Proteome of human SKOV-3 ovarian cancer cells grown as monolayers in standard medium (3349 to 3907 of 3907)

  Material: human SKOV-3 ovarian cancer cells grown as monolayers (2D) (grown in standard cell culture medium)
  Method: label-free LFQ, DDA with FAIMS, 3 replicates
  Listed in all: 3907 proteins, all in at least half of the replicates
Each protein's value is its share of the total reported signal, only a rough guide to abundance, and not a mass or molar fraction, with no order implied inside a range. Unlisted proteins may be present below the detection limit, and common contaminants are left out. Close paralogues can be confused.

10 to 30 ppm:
Gene name	Name
ACSF2	Medium-chain acyl-CoA ligase ACSF2, mitochondrial
ADA	Adenosine deaminase
ALDH4A1	Delta-1-pyrroline-5-carboxylate dehydrogenase, mitochondrial
ANAPC7	Anaphase-promoting complex subunit 7
B3GAT3	Galactosylgalactosylxylosylprotein 3-beta-glucuronosyltransferase 3
BPTF	Nucleosome-remodeling factor subunit BPTF
BRD8	Bromodomain-containing protein 8
CBLL1	E3 ubiquitin-protein ligase Hakai
CD99	CD99 antigen
CIP2A	Protein CIP2A
CKAP2L	Cytoskeleton-associated protein 2-like
CREBBP	CREB-binding protein
CTNNBL1	Beta-catenin-like protein 1
CYB5A	Cytochrome b5
DNAL1	Dynein axonemal light chain 1
EEF1E1	Eukaryotic translation elongation factor 1 epsilon-1
EEF2K	Eukaryotic elongation factor 2 kinase
FUT11	GDP-fucose protein O-fucosyltransferase 4
GCLC	Glutamate--cysteine ligase catalytic subunit
GNG10	Guanine nucleotide-binding protein G(I)/G(S)/G(O) subunit gamma-10
KIFBP	KIF-binding protein
MAFG	Transcription factor MafG
NFIX	Nuclear factor 1 X-type
NKAP	NF-kappa-B-activating protein
NSMCE2	E3 SUMO-protein ligase NSE2
NUDT16	U8 snoRNA-decapping enzyme
NUMBL	Numb-like protein
PDE6D	Retinal rod rhodopsin-sensitive cGMP 3',5'-cyclic phosphodiesterase subunit delta
PSMD8	26S proteasome non-ATPase regulatory subunit 8
PUM2	Pumilio homolog 2
PYCR1	Pyrroline-5-carboxylate reductase 1, mitochondrial
RAD18	E3 ubiquitin-protein ligase RAD18
RRP36	Ribosomal RNA processing protein 36 homolog
SPAG5	Sperm-associated antigen 5
SPEN	Msx2-interacting protein
TANK	TRAF family member-associated NF-kappa-B activator
TIMMDC1	Complex I assembly factor TIMMDC1, mitochondrial
TRMT61A	tRNA (adenine(58)-N(1))-methyltransferase catalytic subunit TRMT61A
TUBGCP3	Gamma-tubulin complex component 3
UBE2H	Ubiquitin-conjugating enzyme E2 H
UTP23	rRNA-processing protein UTP23 homolog
ZMPSTE24	CAAX prenyl protease 1 homolog

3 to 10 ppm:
Symbol	Protein name
AAR2	Protein AAR2 homolog
ABL2	Tyrosine-protein kinase ABL2
ACADM	Medium-chain specific acyl-CoA dehydrogenase, mitochondrial
ACTR10	Actin-related protein 10
ADGRE5/ADGRE2	Adhesion G protein-coupled receptor E5
AFAP1L1	Actin filament-associated protein 1-like 1
AFTPH	Aftiphilin
AGA	N(4)-(beta-N-acetylglucosaminyl)-L-asparaginase
AGGF1	Angiogenic factor with G patch and FHA domains 1
AGK	Acylglycerol kinase, mitochondrial
AGL	Glycogen debranching enzyme
AGTRAP	Type-1 angiotensin II receptor-associated protein
AKT2	RAC-beta serine/threonine-protein kinase
ALDH1A3	Retinaldehyde dehydrogenase 3
ALG13	UDP-N-acetylglucosamine transferase subunit ALG13
ALG5	Dolichyl-phosphate beta-glucosyltransferase
ALG9	Alpha-1,2-mannosyltransferase ALG9
ALKBH5	RNA demethylase ALKBH5
AMBRA1	Activating molecule in BECN1-regulated autophagy protein 1
AMFR	E3 ubiquitin-protein ligase AMFR
AMOTL2	Angiomotin-like protein 2
AMPH	Amphiphysin
ANAPC10	Anaphase-promoting complex subunit 10
ANKRD10	Ankyrin repeat domain-containing protein 10
ANKRD28	Serine/threonine-protein phosphatase 6 regulatory ankyrin repeat subunit A
ANKRD52	Serine/threonine-protein phosphatase 6 regulatory ankyrin repeat subunit C
AP1AR	AP-1 complex-associated regulatory protein
AP1S2	AP-1 complex subunit sigma-2
APPL2	DCC-interacting protein 13-beta
AQR	RNA helicase aquarius
ARFGEF1	Brefeldin A-inhibited guanine nucleotide-exchange protein 1
ARFGEF2	Brefeldin A-inhibited guanine nucleotide-exchange protein 2
ARHGAP21	Rho GTPase-activating protein 21
ARL6IP6	ADP-ribosylation factor-like protein 6-interacting protein 6
ATG2B	Autophagy-related protein 2 homolog B
ATRN	Attractin
BAD	Bcl2-associated agonist of cell death
BAG4	BAG family molecular chaperone regulator 4
BBX	HMG box transcription factor BBX
BECN1	Beclin-1
BIRC6	Dual E2 ubiquitin-conjugating enzyme/E3 ubiquitin-protein ligase BIRC6
BLOC1S3	Biogenesis of lysosome-related organelles complex 1 subunit 3
BLTP3B	Bridge-like lipid transfer protein family member 3B
BMP2K	BMP-2-inducible protein kinase
BORCS7	BLOC-1-related complex subunit 7
BRD7	Bromodomain-containing protein 7
BRD9	Bromodomain-containing protein 9
BSDC1	BSD domain-containing protein 1
C19orf53	Leydig cell tumor 10 kDa protein homolog
C1D	Nuclear nucleic acid-binding protein C1D
C2orf76	UPF0538 protein C2orf76
C5orf22	UPF0489 protein C5orf22
C8orf82	UPF0598 protein C8orf82
CADM4	Cell adhesion molecule 4
CALCOCO1	Calcium-binding and coiled-coil domain-containing protein 1
CAMK1D	Calcium/calmodulin-dependent protein kinase type 1D
CARD19	Caspase recruitment domain-containing protein 19
CASKIN2	Caskin-2
CBX8	Chromobox protein homolog 8
CC2D1B	Coiled-coil and C2 domain-containing protein 1B
CCDC102A	Coiled-coil domain-containing protein 102A
CCDC85C	Coiled-coil domain-containing protein 85C
CD55	Complement decay-accelerating factor
CDH2	Cadherin-2
CDK17	Cyclin-dependent kinase 17
CDK7	Cyclin-dependent kinase 7
CDK9	Cyclin-dependent kinase 9
CDKN2AIPNL	CDKN2AIP N-terminal-like protein
CENPH	Centromere protein H
CEP41	Centrosomal protein of 41 kDa
CEP43	Centrosomal protein 43
CEP78	Centrosomal protein of 78 kDa
CHD3	Chromodomain-helicase-DNA-binding protein 3
CHID1	Chitinase domain-containing protein 1
CHLSN	Protein cholesin
CIC	Protein capicua homolog
CIT	Citron Rho-interacting kinase
CLASRP	CLK4-associating serine/arginine rich protein
CMC4	Cx9C motif-containing protein 4
CNPY4	Protein canopy homolog 4
COG1	Conserved oligomeric Golgi complex subunit 1
COG4	Conserved oligomeric Golgi complex subunit 4
COL6A2	Collagen alpha-2(VI) chain
COMMD10	COMM domain-containing protein 10
CORO7	Coronin-7
COX20	Cytochrome c oxidase assembly protein COX20, mitochondrial
CPT2	Carnitine O-palmitoyltransferase 2, mitochondrial
CRELD2	Protein disulfide isomerase CRELD2
CRNKL1	Crooked neck-like protein 1
CRTC2	CREB-regulated transcription coactivator 2
CRYL1	Lambda-crystallin homolog
CSNK1E	Casein kinase I isoform epsilon
CTR9	RNA polymerase-associated protein CTR9 homolog
CTSH	Pro-cathepsin H
CTSS	Cathepsin S
CTU2	Cytoplasmic tRNA 2-thiolation protein 2
CUEDC1	CUE domain-containing protein 1
CUEDC2	CUE domain-containing protein 2
CUL4B	Cullin-4B
CWC25	Pre-mRNA-splicing factor CWC25 homolog
CWF19L1	CWF19-like protein 1
DBT	Lipoamide acyltransferase component of branched-chain alpha-keto acid dehydrogenase complex, mitochondrial
DCAF7	DDB1- and CUL4-associated factor 7
DCBLD2	Discoidin, CUB and LCCL domain-containing protein 2
DCP1B	mRNA-decapping enzyme 1B
DCTN5	Dynactin subunit 5
DDA1	DET1- and DDB1-associated protein 1
DDX51	ATP-dependent RNA helicase DDX51
DDX56	Probable ATP-dependent RNA helicase DDX56
DDX59	Probable ATP-dependent RNA helicase DDX59
DERPC	Decreased expression in renal and prostate cancer protein
DMAC2	Distal membrane-arm assembly complex protein 2
DNAAF5	Dynein axonemal assembly factor 5
DNAJB14	DnaJ homolog subfamily B member 14
DNAJC11	DnaJ homolog subfamily C member 11
DNAJC13	DnaJ homolog subfamily C member 13
DNAJC17	DnaJ homolog subfamily C member 17
DNMT3A/DNMT3B	DNA (cytosine-5)-methyltransferase 3A
DOCK6	Dedicator of cytokinesis protein 6
DONSON	Protein downstream neighbor of Son
DSCC1	Sister chromatid cohesion protein DCC1
DSN1	Kinetochore-associated protein DSN1 homolog
E2F4/E2F5	Transcription factor E2F4
EAPP	E2F-associated phosphoprotein
ECSIT	Evolutionarily conserved signaling intermediate in Toll pathway, mitochondrial
EFL1	Elongation factor-like GTPase 1
EFR3A	Protein EFR3 homolog A
EIF2B5	Translation initiation factor eIF2B subunit epsilon
EIF3M	Eukaryotic translation initiation factor 3 subunit M
ELAC2	Zinc phosphodiesterase ELAC protein 2
ELMO2	Engulfment and cell motility protein 2
ELP1	Elongator complex protein 1
EMC10	ER membrane protein complex subunit 10
EMC4	ER membrane protein complex subunit 4
ENDOD1	Endonuclease domain-containing 1 protein
ENPP1	Ectonucleotide pyrophosphatase/phosphodiesterase family member 1
EPB41L5	Band 4.1-like protein 5
EPCAM	Epithelial cell adhesion molecule
EPHB2	Ephrin type-B receptor 2
EPN2	Epsin-2
ERCC6	Chimeric ERCC6-PGBD3 protein
ERGIC1	Endoplasmic reticulum-Golgi intermediate compartment protein 1
ERLEC1	Endoplasmic reticulum lectin 1
EXOSC2	Exosome complex component RRP4
EYA4	Protein phosphatase EYA4
FADS1	Acyl-CoA (8-3)-desaturase
FAM107B	Protein FAM107B
FAM168A	Protein FAM168A
FAM234A	Protein FAM234A
FAM32A	Protein FAM32A
FAM53C	Protein FAM53C
FAM76A	Protein FAM76A
FAM76B	Protein FAM76B
FAM8A1	Protein FAM8A1
FBXO42	F-box only protein 42
FCF1	rRNA-processing protein FCF1 homolog
FKBP7	Peptidyl-prolyl cis-trans isomerase FKBP7
FNTA	Protein farnesyltransferase/geranylgeranyltransferase type-1 subunit alpha
FOXO1	Forkhead box protein O1
FRYL	Protein furry homolog-like
GALNT10	Polypeptide N-acetylgalactosaminyltransferase 10
GAN	Gigaxonin
GAS2L3	GAS2-like protein 3
GCFC2	Intron Large complex component GCFC2
GDE1	Glycerophosphodiester phosphodiesterase 1
GEMIN2	Gem-associated protein 2
GEMIN6	Gem-associated protein 6
GEMIN7	Gem-associated protein 7
GGPS1	Geranylgeranyl pyrophosphate synthase
GMEB1	Glucocorticoid modulatory element-binding protein 1
GMPPA	Mannose-1-phosphate guanylyltransferase regulatory subunit alpha
GNG5	Guanine nucleotide-binding protein G(I)/G(S)/G(O) subunit gamma-5
GOLGA1	Golgin subfamily A member 1
GOLPH3L	Golgi phosphoprotein 3-like
GON7	EKC/KEOPS complex subunit GON7
GPALPP1	GPALPP motifs-containing protein 1
GPAT3	Glycerol-3-phosphate acyltransferase 3
GSTCD	Glutathione S-transferase C-terminal domain-containing protein
GTF3C2	General transcription factor 3C polypeptide 2
GTPBP1	GTP-binding protein 1
HACD2	Very-long-chain (3R)-3-hydroxyacyl-CoA dehydratase 2
HAT1	Histone acetyltransferase type B catalytic subunit
HAUS6	HAUS augmin-like complex subunit 6
HAUS8	HAUS augmin-like complex subunit 8
HAX1	HCLS1-associated protein X-1
HDDC3	Guanosine-3',5'-bis(diphosphate) 3'-pyrophosphohydrolase MESH1
HDHD3	Haloacid dehalogenase-like hydrolase domain-containing protein 3
HEXA	Beta-hexosaminidase subunit alpha
HMGN3	High mobility group nucleosome-binding domain-containing protein 3
HNMT	Histamine N-methyltransferase
HSCB	Iron-sulfur cluster co-chaperone protein HscB
HTRA2	Serine protease HTRA2, mitochondrial
IDH3B	Isocitrate dehydrogenase [NAD] subunit beta, mitochondrial
IDO1	Indoleamine 2,3-dioxygenase 1
IFT57	Intraflagellar transport protein 57 homolog
IGF2BP3	Insulin-like growth factor 2 mRNA-binding protein 3
IGFBP6	Insulin-like growth factor-binding protein 6
IMP3	U3 small nucleolar ribonucleoprotein protein IMP3
IMPACT	Protein IMPACT
IMPDH1	Inosine-5'-monophosphate dehydrogenase 1
INPP5F	Phosphatidylinositide phosphatase SAC2
INTS3	Integrator complex subunit 3
IRF3	Interferon regulatory factor 3
JAK1	Tyrosine-protein kinase JAK1
KAT7	Histone acetyltransferase KAT7
KIAA0930	Uncharacterized protein KIAA0930
KIAA1191	Putative monooxygenase p33MONOX
KIAA1671	Uncharacterized protein KIAA1671
KIDINS220	Kinase D-interacting substrate of 220 kDa
KIF1C	Kinesin-like protein KIF1C
KIN	DNA/RNA-binding protein KIN17
KLF16	Krueppel-like factor 16
KMT2A	Histone-lysine N-methyltransferase 2A
KYAT3	Kynurenine--oxoglutarate transaminase 3
L3HYPDH	Trans-3-hydroxy-L-proline dehydratase
LAMB2	Laminin subunit beta-2
LAMTOR3	Ragulator complex protein LAMTOR3
LARP1B	La-related protein 1B
LIMK1	LIM domain kinase 1
LIN54	Protein lin-54 homolog
LMO7	LIM domain only protein 7
LRRC20	Leucine-rich repeat-containing protein 20
LRRC8A	Volume-regulated anion channel subunit LRRC8A
LRRC8D	Volume-regulated anion channel subunit LRRC8D
LYRM4	LYR motif-containing protein 4
LYRM7	Complex III assembly factor LYRM7
LZTFL1	Leucine zipper transcription factor-like protein 1
MAP2K7	Dual specificity mitogen-activated protein kinase kinase 7
MAP3K20	Mitogen-activated protein kinase kinase kinase 20
MAP3K4	Mitogen-activated protein kinase kinase kinase 4
MAP4K2	Mitogen-activated protein kinase kinase kinase kinase 2
MARK3	MAP/microtubule affinity-regulating kinase 3
MCEE	Methylmalonyl-CoA epimerase, mitochondrial
MEAF6	Chromatin modification-related protein MEAF6
MED12	Mediator of RNA polymerase II transcription subunit 12
MED22	Mediator of RNA polymerase II transcription subunit 22
MED28	Mediator of RNA polymerase II transcription subunit 28
MED29	Mediator of RNA polymerase II transcription subunit 29
MED4	Mediator of RNA polymerase II transcription subunit 4
MEF2A/MEF2C	Myocyte-specific enhancer factor 2A
METTL14	N(6)-adenosine-methyltransferase non-catalytic subunit METTL14
MFGE8	Lactadherin
MGAT2	Alpha-1,6-mannosyl-glycoprotein 2-beta-N-acetylglucosaminyltransferase
MICAL2	[F-actin]-monooxygenase MICAL2
MND1	Meiotic nuclear division protein 1 homolog
MPHOSPH8	M-phase phosphoprotein 8
MRGBP	MRG/MORF4L-binding protein
MRPL27	Large ribosomal subunit protein bL27m
MRPL35	Large ribosomal subunit protein bL35m
MRPL4	Large ribosomal subunit protein uL4m
MRPL44	Large ribosomal subunit protein mL44
MRPL55	Large ribosomal subunit protein mL55
MRPS10	Small ribosomal subunit protein uS10m
MRPS2	Small ribosomal subunit protein uS2m
MRPS30	Large ribosomal subunit protein mL65
MSH3	DNA mismatch repair protein Msh3
MSI2	RNA-binding protein Musashi homolog 2
MSX2	Homeobox protein MSX-2
MTFR1L	Mitochondrial fission regulator 1-like
MTIF2	Translation initiation factor IF-2, mitochondrial
MTIF3	Translation initiation factor IF-3, mitochondrial
MTMR1	Phosphatidylinositol-3-phosphate phosphatase MTMR1
MTR	Methionine synthase
MTX2	Metaxin-2
NAA30	N-alpha-acetyltransferase 30
NAB1	NGFI-A-binding protein 1
NDE1	Nuclear distribution protein nudE homolog 1
NDUFA13	NADH dehydrogenase [ubiquinone] 1 alpha subcomplex subunit 13
NDUFAF1	Complex I intermediate-associated protein 30, mitochondrial
NECTIN2	Nectin-2
NEDD4L	E3 ubiquitin-protein ligase NEDD4-like
NELFB	Negative elongation factor B
NEMP1	Nuclear envelope integral membrane protein 1
NFAT5	Nuclear factor of activated T-cells 5
NFIA	Nuclear factor 1 A-type
NFKBIE	NF-kappa-B inhibitor epsilon
NGEF	Ephexin-1
NKIRAS2	NF-kappa-B inhibitor-interacting Ras-like protein 2
NME3	Nucleoside diphosphate kinase 3
NMNAT1	Nicotinamide/nicotinic acid mononucleotide adenylyltransferase 1
NOC4L	Nucleolar complex protein 4 homolog
NPRL3	GATOR1 complex protein NPRL3
NR3C1	Glucocorticoid receptor
NSD1	Histone-lysine N-methyltransferase, H3 lysine-36 specific
NTAN1	Protein N-terminal asparagine amidohydrolase
NUDT8	Mitochondrial coenzyme A diphosphatase NUDT8
NUF2	Kinetochore protein Nuf2
NUP107	Nuclear pore complex protein Nup107
OARD1	ADP-ribose glycohydrolase OARD1
OCC1	Overexpressed in colon carcinoma 1 protein
OGFOD1	Prolyl 3-hydroxylase OGFOD1
OVCA2	Esterase OVCA2
OXR1	Oxidation resistance protein 1
P3H3	Prolyl 3-hydroxylase 3
PATJ	InaD-like protein
PAXBP1	PAX3- and PAX7-binding protein 1
PDCD2	Programmed cell death protein 2
PDCD4	Programmed cell death protein 4
PDPR	Pyruvate dehydrogenase phosphatase regulatory subunit, mitochondrial
PEAK1	Inactive tyrosine-protein kinase PEAK1
PFKM	ATP-dependent 6-phosphofructokinase, muscle type
PIK3C3	Phosphatidylinositol 3-kinase catalytic subunit type 3
PIK3R4	Phosphoinositide 3-kinase regulatory subunit 4
PINX1	PIN2/TERF1-interacting telomerase inhibitor 1
PLAA	Phospholipase A-2-activating protein
PLAU	Urokinase-type plasminogen activator
PLCG2	1-phosphatidylinositol 4,5-bisphosphate phosphodiesterase gamma-2
PLEKHG3	Pleckstrin homology domain-containing family G member 3
PLXNA1	Plexin-A1
PNPLA6	Patatin-like phospholipase domain-containing protein 6
POLA2	DNA polymerase alpha subunit B
POLD2	DNA polymerase delta subunit 2
POLE3	DNA polymerase epsilon subunit 3
POLR3D	DNA-directed RNA polymerase III subunit RPC4
POLR3K	DNA-directed RNA polymerase III subunit RPC10
PPIL2	RING-type E3 ubiquitin-protein ligase PPIL2
PPP1R14C	Protein phosphatase 1 regulatory subunit 14C
PPP6R1	Serine/threonine-protein phosphatase 6 regulatory subunit 1
PRCC	Proline-rich protein PRCC
PRIM2	DNA primase large subunit
PRKRIP1	PRKR-interacting protein 1
PRPF18	Pre-mRNA-splicing factor 18
PRPS1	Ribose-phosphate pyrophosphokinase 1
PRPSAP2	Phosphoribosyl pyrophosphate synthase-associated protein 2
PRRC2B	Protein PRRC2B
PSMC3IP	Homologous-pairing protein 2 homolog
PSMG4	Proteasome assembly chaperone 4
PTER	N-acetyltaurine hydrolase
PTPRF	Receptor-type tyrosine-protein phosphatase F
PTRH2	Peptidyl-tRNA hydrolase 2, mitochondrial
PTS	6-pyruvoyl tetrahydrobiopterin synthase
PXDN	Peroxidasin homolog
PYCR2	Pyrroline-5-carboxylate reductase 2
QTRT1	Queuine tRNA-ribosyltransferase catalytic subunit 1
RAB3B	Ras-related protein Rab-3B
RABEP1	Rab GTPase-binding effector protein 1
RABGEF1	Rab5 GDP/GTP exchange factor
RABGGTB	Geranylgeranyl transferase type-2 subunit beta
RABL3	Rab-like protein 3
RAF1	RAF proto-oncogene serine/threonine-protein kinase
RAP2C	Ras-related protein Rap-2c
RASAL2	Ras GTPase-activating protein nGAP
RASSF7	Ras association domain-containing protein 7
RAVER2	Ribonucleoprotein PTB-binding 2
RBFOX1	RNA binding protein fox-1 homolog 1
RBM12B	RNA-binding protein 12B
RBM6	RNA-binding protein 6
RBMX2	RNA-binding motif protein, X-linked 2
RBMXL1	RNA binding motif protein, X-linked-like-1
RCHY1	RING finger and CHY zinc finger domain-containing protein 1
RDH13	Retinol dehydrogenase 13
RECQL	ATP-dependent DNA helicase Q1
RELB	Transcription factor RelB
REPIN1	DNA-binding protein REPIN1
RERE	Arginine-glutamic acid dipeptide repeats protein
RESF1	Retroelement silencing factor 1
RETREG3	Reticulophagy regulator 3
RFTN1	Raftlin
RFX5	DNA-binding protein RFX5
RICTOR	Rapamycin-insensitive companion of mTOR
RIN1	Ras and Rab interactor 1
RIOK2	Serine/threonine-protein kinase RIO2
RNF138	E3 ubiquitin-protein ligase RNF138
RNF169	E3 ubiquitin-protein ligase RNF169
RNGTT	mRNA-capping enzyme
RNPC3	RNA-binding region-containing protein 3
RTN4IP1	NAD(P)H oxidoreductase RTN4IP1, mitochondrial
SAC3D1	SAC3 domain-containing protein 1
SACM1L	Phosphatidylinositol-3-phosphatase SAC1
SAP30L	Histone deacetylase complex subunit SAP30L
SDSL	Serine dehydratase-like
SENP1	Sentrin-specific protease 1
SETD1A	Histone-lysine N-methyltransferase SETD1A
SETD3	Actin-histidine N-methyltransferase
SH3BP4	SH3 domain-binding protein 4
SHARPIN	Sharpin
SHKBP1	SH3KBP1-binding protein 1
SHROOM1	Protein Shroom1
SIN3B	Paired amphipathic helix protein Sin3b
SINHCAF	SIN3-HDAC complex-associated factor
SIRT2	NAD-dependent protein deacetylase sirtuin-2
SLC12A2	Solute carrier family 12 member 2
SLC39A6	Zinc transporter ZIP6
SLU7	Pre-mRNA-splicing factor SLU7
SMG8	Nonsense-mediated mRNA decay factor SMG8
SORL1	Sortilin-related receptor
SOS1	Son of sevenless homolog 1
SPANXB1/SPANXA1	Sperm protein associated with the nucleus on the X chromosome B1
SPATA33	Spermatogenesis-associated protein 33
SPINDOC	Spindlin interactor and repressor of chromatin-binding protein
SPIRE1	Protein spire homolog 1
SPOUT1	28S rRNA (uridine-N(3))-methyltransferase
SSNA1	Microtubule nucleation factor SSNA1
STAG2	Cohesin subunit SA-2
STARD3	StAR-related lipid transfer protein 3
STAT2	Signal transducer and activator of transcription 2
STAT6	Signal transducer and activator of transcription 6
STK25	Serine/threonine-protein kinase 25
STK32C	Serine/threonine-protein kinase 32C
STK38	Serine/threonine-protein kinase 38
STT3A	Dolichyl-diphosphooligosaccharide--protein glycosyltransferase subunit STT3A
STT3B	Dolichyl-diphosphooligosaccharide--protein glycosyltransferase subunit STT3B
STX16	Syntaxin-16
STXBP3	Syntaxin-binding protein 3
SUPT4H1	Transcription elongation factor SPT4
SYNRG	Synergin gamma
TAF4	Transcription initiation factor TFIID subunit 4
TAF7	Transcription initiation factor TFIID subunit 7
TANC2	Protein TANC2
TAOK1	Serine/threonine-protein kinase TAO1
TAOK3	Serine/threonine-protein kinase TAO3
TBC1D17	TBC1 domain family member 17
TERF2	Telomeric repeat-binding factor 2
TFAP4	Transcription factor AP-4
TFB2M	Dimethyladenosine transferase 2, mitochondrial
TFEB	Transcription factor EB
TFPI	Tissue factor pathway inhibitor
THOC2	THO complex subunit 2
TLE5	TLE family member 5
TM9SF4	Transmembrane 9 superfamily member 4
TMCO1	Calcium load-activated calcium channel
TMEM209	Transmembrane protein 209
TMEM63B	Mechanosensitive cation channel TMEM63B
TMEM87A	Transmembrane protein 87A
TMTC3	Protein O-mannosyl-transferase TMTC3
TNIP2	TNFAIP3-interacting protein 2
TNRC6A	Trinucleotide repeat-containing gene 6A protein
TOE1	Target of EGR1 protein 1
TOM1L2	TOM1-like protein 2
TRADD	Tumor necrosis factor receptor type 1-associated DEATH domain protein
TRAF2	TNF receptor-associated factor 2
TRAPPC12	Trafficking protein particle complex subunit 12
TRIAP1	TP53-regulated inhibitor of apoptosis 1
TRIM5	Tripartite motif-containing protein 5
TRNAU1AP	tRNA selenocysteine 1-associated protein 1
TSPAN6	Tetraspanin-6
TSPYL1	Testis-specific Y-encoded-like protein 1
TSSC4	U5 small nuclear ribonucleoprotein TSSC4
TTC9	Tetratricopeptide repeat protein 9A
TTF2	Transcription termination factor 2
TUBGCP6	Gamma-tubulin complex component 6
UBAC1	Ubiquitin-associated domain-containing protein 1
UBAC2	Ubiquitin-associated domain-containing protein 2
UBE2F	NEDD8-conjugating enzyme UBE2F
UBE4B	Ubiquitin conjugation factor E4 B
UBQLN1	Ubiquilin-1
UBQLN2	Ubiquilin-2
UBR1	E3 ubiquitin-protein ligase UBR1
USE1	Vesicle transport protein USE1
USF2	Upstream stimulatory factor 2
USP11	Ubiquitin carboxyl-terminal hydrolase 11
USP16	Ubiquitin carboxyl-terminal hydrolase 16
USP36	Ubiquitin carboxyl-terminal hydrolase 36
USP4	Ubiquitin carboxyl-terminal hydrolase 4
UTP20	Small subunit processome component 20 homolog
UTP4	U3 small nucleolar RNA-associated protein 4 homolog
VAMP7	Vesicle-associated membrane protein 7
VGLL4	Transcription cofactor vestigial-like protein 4
VMA22	Vacuolar ATPase assembly protein VMA22
VPS18	Vacuolar protein sorting-associated protein 18 homolog
VWA8	von Willebrand factor A domain-containing protein 8
WBP4	WW domain-binding protein 4
WDFY1	WD repeat and FYVE domain-containing protein 1
WDR13	WD repeat-containing protein 13
WDR4	tRNA (guanine-N(7)-)-methyltransferase non-catalytic subunit WDR4
WDR44	WD repeat-containing protein 44
WDR55	WD repeat-containing protein 55
WFS1	Wolframin
WIPF2	WAS/WASL-interacting protein family member 2
XAB2	Pre-mRNA-splicing factor SYF1
XRN1	5'-3' exoribonuclease 1
XXYLT1	Xyloside xylosyltransferase 1
ZCCHC17	Zinc finger CCHC domain-containing protein 17
ZDHHC20	Palmitoyltransferase ZDHHC20
ZDHHC5	Palmitoyltransferase ZDHHC5
ZMYND11	Zinc finger MYND domain-containing protein 11
ZNF280C	Zinc finger protein 280C
ZNF428	Zinc finger protein 428
ZNF579	Zinc finger protein 579
ZNF687	Zinc finger protein 687
ZNF740	Zinc finger protein 740
ZNF787	Zinc finger protein 787
ZNF830	Zinc finger protein 830
ZNHIT2	Zinc finger HIT domain-containing protein 2
ZWINT	Outer kinetochore KNL1 complex subunit ZWINT

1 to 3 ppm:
Symbol	Protein name
ABCC4	ATP-binding cassette sub-family C member 4
ARHGEF40	Rho guanine nucleotide exchange factor 40
ARMC10	Armadillo repeat-containing protein 10
BTAF1	TATA-binding protein-associated factor 172
DCP2	m7GpppN-mRNA hydrolase
EEFSEC	Selenocysteine-specific elongation factor
EXOC2	Exocyst complex component 2
GBP2	Guanylate-binding protein 2
GMPPB	Mannose-1-phosphate guanylyltransferase catalytic subunit beta
GPT2	Alanine aminotransferase 2
HTRA1	Serine protease HTRA1
INO80E	INO80 complex subunit E
IRAK4	Interleukin-1 receptor-associated kinase 4
KANSL2	KAT8 regulatory NSL complex subunit 2
MPP1	55 kDa erythrocyte membrane protein
MRPL20	Large ribosomal subunit protein bL20m
MSL1	Male-specific lethal 1 homolog
NAA25	N-alpha-acetyltransferase 25, NatB auxiliary subunit
NXN	Nucleoredoxin
PCCA	Propionyl-CoA carboxylase alpha chain, mitochondrial
R3HDM1	R3H domain-containing protein 1
RREB1	Ras-responsive element-binding protein 1
SMC5	Structural maintenance of chromosomes protein 5
SUPT7L	STAGA complex 65 subunit gamma
TFAP2A/TFAP2E	Transcription factor AP-2-alpha
TRIM3	Tripartite motif-containing protein 3
USP6NL	USP6 N-terminal-like protein
UTP25	U3 small nucleolar RNA-associated protein 25 homolog
VPS36	Vacuolar protein-sorting-associated protein 36
WDR91	WD repeat-containing protein 91
ZBTB10	Zinc finger and BTB domain-containing protein 10
ZMYM2	Zinc finger MYM-type protein 2